## Homo sapiens Interleukin-1 receptor type 2 (IL1R2)

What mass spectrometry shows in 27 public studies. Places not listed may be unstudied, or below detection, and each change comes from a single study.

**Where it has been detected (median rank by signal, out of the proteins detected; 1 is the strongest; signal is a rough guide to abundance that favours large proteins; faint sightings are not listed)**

QH cells	no. 320 of 3500 (1 study)
amniotic fluid	no. 340 of 1700 (2 studies, 330 to 340)
urine	no. 750 of 2000 (7 studies, 630 to 1300)
stratum corneum	no. 1900 of 3500 (1 study)
colon organoids	no. 2600 of 6800 (1 study)
blood neutrophils	no. 2500 of 5000 (1 study)
skin	no. 2400 of 3400 (1 study)

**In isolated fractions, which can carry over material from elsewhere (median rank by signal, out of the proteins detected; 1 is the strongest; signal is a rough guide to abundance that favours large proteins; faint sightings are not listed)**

colorectal cancer organoids, culture medium	no. 270 of 3700 (1 study)
amniotic fluid, depleted of abundant proteins (Homo sapiens with Human cytomegalovirus)	no. 180 of 960 (1 study)
blood plasma, depleted of abundant proteins	no. 310 of 2000 (2 studies, 250 to 360)
blood serum, depleted of abundant proteins	no. 270 of 1200 (1 study)
keratinocytes, culture medium	no. 340 of 1200 (1 study)
KM12L4a cells, culture medium	no. 650 of 2700 (1 study)
LS1034 cells, culture medium	no. 1500 of 5700 (1 study)

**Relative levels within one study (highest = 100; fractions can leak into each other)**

NCI-H1437 cells culture medium 100

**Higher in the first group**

migrasomes purified from human 786-O renal carcinoma cells; ITM2B knockdown vs control: 1.6-fold (n=3)
skin tape strips from adults with moderate-to-severe atopic dermatitis, abrocitinib arm; abrocitinib 4 weeks vs before treatment, lesional skin: 1.9-fold (n=11)
human SW1222 colorectal cancer cells; hypoxia vs normoxia, both at pH 6.4: 1.6-fold (n=3)
human SW1222 colorectal cancer cells; acidic pH 6.4 vs pH 7.4, both in hypoxia: 2.2-fold (n=3)

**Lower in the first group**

high-abundance-protein-depleted serum from adult humans; COVID-19 patients vs healthy controls: 1.4-fold (n=7)
human NCI-H1944 lung adenocarcinoma cells; IFN-γ (24 h) vs no IFN-γ, both with PTP4A1 siRNA: 2.5-fold (n=3)
human NCI-H1944 lung adenocarcinoma cells; IFN-γ (48 h) vs no IFN-γ, both with PTP4A1 siRNA: 1.8-fold (n=3)